## NCALD (Neurocalcin-delta), Macaca fascicularis

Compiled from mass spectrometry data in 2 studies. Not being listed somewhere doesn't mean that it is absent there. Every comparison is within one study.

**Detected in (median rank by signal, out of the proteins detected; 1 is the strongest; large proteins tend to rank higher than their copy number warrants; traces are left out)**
- cerebral cortex  no. 740 of 5300 (1 study)
- spinal cord  no. 1200 of 5200 (1 study)

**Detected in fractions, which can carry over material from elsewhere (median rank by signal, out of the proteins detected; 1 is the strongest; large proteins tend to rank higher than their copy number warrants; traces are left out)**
- cerebral cortex, synaptosomes  no. 500 of 7900 (1 study)